# TGGT1_411590 nucleoside-triphosphatase, Toxoplasma gondii

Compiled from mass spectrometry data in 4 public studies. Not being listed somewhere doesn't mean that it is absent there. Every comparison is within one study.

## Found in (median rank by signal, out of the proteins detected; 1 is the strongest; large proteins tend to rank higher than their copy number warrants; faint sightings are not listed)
tachyzoites [no. 870 of 4400 (3 studies, 94 to 2300)]
cultured cells [no. 1200 of 2600 (1 study)]

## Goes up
iron depletion (deferoxamine) vs control — Toxoplasma gondii GT1 tachyzoites purified from infected human foreskin fibroblast cultures — 1.6× (n=3)